Streptomyces coelicolor SCO3307 – SAM-dependent methyltransferase

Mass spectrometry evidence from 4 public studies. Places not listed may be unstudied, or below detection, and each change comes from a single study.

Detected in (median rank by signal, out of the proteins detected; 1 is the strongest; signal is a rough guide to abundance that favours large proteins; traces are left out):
- cultured cells | #610 of 1900 (4 studies, 380 to 1200)

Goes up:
- mycelium of Streptomyces coelicolor M1152 from batch fermentations; 65 h vs 33 h after inoculation (after vs before phosphate depletion): 1.9x (n=3)

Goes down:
- Streptomyces coelicolor colonies grown on SFM agar; strain 2H1I vs wild type: 1.6x (n=3)
- Streptomyces coelicolor colonies grown on SFM agar; strain 8H1B vs wild type: 1.6x (n=3)
- Streptomyces coelicolor colonies grown on SFM agar; strain 9H1A vs wild type: 1.8x (n=3)